STAMBP – STAM binding protein, Chlorocebus sabaeus

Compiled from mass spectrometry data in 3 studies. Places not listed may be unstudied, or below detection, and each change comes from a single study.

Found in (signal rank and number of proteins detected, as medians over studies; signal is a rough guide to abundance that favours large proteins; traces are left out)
* Vero E6 cells | no. 2800 of 5100 (2 studies, 1800 to 3700)
* COS-7 cells | no. 3500 of 7900 (1 study)
* Vero E6 cells (Chlorocebus sabaeus with Severe acute respiratory syndrome coronavirus 2) | no. 3000 of 5200 (2 studies, 2400 to 3600)